SLC9A1 Sodium/hydrogen exchanger in Chlorocebus sabaeus

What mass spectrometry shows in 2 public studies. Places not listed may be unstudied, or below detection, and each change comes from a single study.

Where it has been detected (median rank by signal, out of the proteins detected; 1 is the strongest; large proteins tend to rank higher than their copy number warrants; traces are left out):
* Vero E6 cells (Chlorocebus sabaeus with Severe acute respiratory syndrome coronavirus 2) — no. 4000 of 6100 (1 study)
* Vero E6 cells — no. 4200 of 6100 (1 study)
* COS-7 cells — no. 5500 of 7900 (1 study)